**BLVRA (Biliverdin reductase A), Cavia porcellus**

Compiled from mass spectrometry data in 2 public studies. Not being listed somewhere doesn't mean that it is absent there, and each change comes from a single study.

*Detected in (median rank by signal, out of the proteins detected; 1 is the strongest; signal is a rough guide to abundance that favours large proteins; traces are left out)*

cochlea | rank 770 of 1300 (1 study)
retina | rank 2500 of 6600 (1 study)
choroid | rank 2900 of 6700 (1 study)
sclera | rank 3300 of 6100 (1 study)